== Mouse ileum seven weeks after Schistosoma mansoni infection compared with uninfected controls ==

Female C57BL/6 mice were infected through the skin with Schistosoma mansoni cercariae, and their terminal ileum was compared with that of uninfected mice seven weeks later, at the peak of the acute phase. By this time, eggs laid by adult worms in the portal veins are crossing the intestinal wall to reach the lumen, provoking inflammation around them. The tissue was fixed in methanol/DMSO and paraffin-embedded before protein extraction.

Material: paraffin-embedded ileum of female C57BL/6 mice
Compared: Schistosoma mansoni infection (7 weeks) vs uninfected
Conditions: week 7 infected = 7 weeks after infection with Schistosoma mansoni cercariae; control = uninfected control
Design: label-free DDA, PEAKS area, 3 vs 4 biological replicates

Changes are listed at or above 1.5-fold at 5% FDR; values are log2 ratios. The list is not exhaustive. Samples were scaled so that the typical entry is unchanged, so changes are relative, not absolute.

Of 1007 proteins tested, 38 were higher and 11 lower in “week 7 infected” than in “control”.

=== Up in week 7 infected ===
gene,protein id,description,log2 ratio
Epx,P49290,Eosinophil peroxidase,+6.0
Prg2,Q61878,Bone marrow proteoglycan,+5.7
Ddb1,Q3U1J4,DNA damage-binding protein 1,+4.7
S100a9,P31725,Protein S100-A9,+4.2
Clca1,Q9D7Z6,Calcium-activated chloride channel regulator 1,+3.5
Ctsd,F8WIR1,Cathepsin D,+3.0
Anxa1,P10107,Annexin A1,+2.9
Itga5,P11688,Integrin alpha-5,+2.8
Fgg,Q8VCM7,Fibrinogen gamma chain,+2.8
Tnc,Q80YX1,Tenascin,+2.7
Fn1,A0A087WS56,Fibronectin,+2.5
Muc2,Q80Z19,Mucin-2,+2.4
G6pdx,Q00612,Glucose-6-phosphate 1-dehydrogenase X,+2.3
Lgmn,O89017,Legumain,+2.2
Lgals1,P16045,Galectin-1,+1.9
Lcp1,Q61233,Plastin-2,+1.9
Tgm2,P21981,Protein-glutamine gamma-glutamyltransferase 2,+1.4
Vim,P20152,Vimentin,+1.4
Ahnak,E9Q616,AHNAK nucleoprotein,+1.1
Pkm,P52480,Pyruvate kinase PKM,+0.9
Eno1,P17182,Alpha-enolase,+0.7

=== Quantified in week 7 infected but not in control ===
gene,accession,name,replicates detected
Mcpt1,P11034,Mast cell protease 1,3/3
Pla2g4c,Q64GA5,Cytosolic phospholipase A2 gamma,3/3
Arg1,Q61176,Arginase-1,3/3
Ighg1,A0A0A6YWR2,Immunoglobulin heavy constant gamma 1 (G1m marker),3/3
Ear6,Q923L7,Ear6 protein,3/3
Rbp2,Q08652,Retinol-binding protein 2,3/3
Ear10,Q923L6,Eosinophil-associated ribonuclease 10,3/3
Ear2,P97425,Eosinophil cationic protein 2,3/3
Chil3,O35744,Chitinase-like protein 3,3/3
Alox15,P39654,Polyunsaturated fatty acid lipoxygenase ALOX15,3/3
Rac2,Q05144,Ras-related C3 botulinum toxin substrate 2,3/3
Gsdmc2,Q2KHK6,Gasdermin-C2,3/3
Ighv4-1,A0A075B5R5,Immunoglobulin heavy variable 4-1,3/3
Capns1,O88456,Calpain small subunit 1,3/3
Hsd11b1,Q3TJI8,11-beta-hydroxysteroid dehydrogenase 1,3/3
Snx3,O70492,Sorting nexin-3,3/3
Tubb6,Q922F4,Tubulin beta-6 chain,3/3

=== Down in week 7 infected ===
gene name,protein id,protein name,log2 ratio
Sec61a1,P61620,Protein transport protein Sec61 subunit alpha isoform 1,-3.3
Ttr,P07309,Transthyretin,-3.0
Dcn,P28654,Decorin,-2.3
Q91V76,Q91V76,Ester hydrolase C11orf54 homolog,-2.2
Aldh9a1,Q9JLJ2,4-trimethylaminobutyraldehyde dehydrogenase,-1.9
Defa20,Q45VN2,Alpha-defensin 20,-1.7
Col1a2,Q01149,Collagen alpha-2(I) chain,-1.6
Anpep,P97449,Aminopeptidase N,-1.1
Myh14,Q6URW6,Myosin-14,-1.0
Gsn,P13020,Gelsolin,-1.0
Hba-a1,Q91VB8,Alpha globin 1,-1.0

The increases trace a type 2 inflammatory infiltrate: eosinophil peroxidase, Prg2 and eosinophil ribonucleases, the mast cell protease Mcpt1, and arginase-1 and Chil3 from alternatively activated macrophages were higher or detected only in infected ileum. S100-A9 and fibrinogen gamma are also higher, as are mucin-2 and Clca1 from goblet cells and the matrix proteins fibronectin and tenascin. Because many of the increases reflect cells recruited to the tissue, lower levels of epithelial and stromal proteins such as aminopeptidase N, alpha-defensin 20 and decorin may partly reflect dilution by the infiltrate.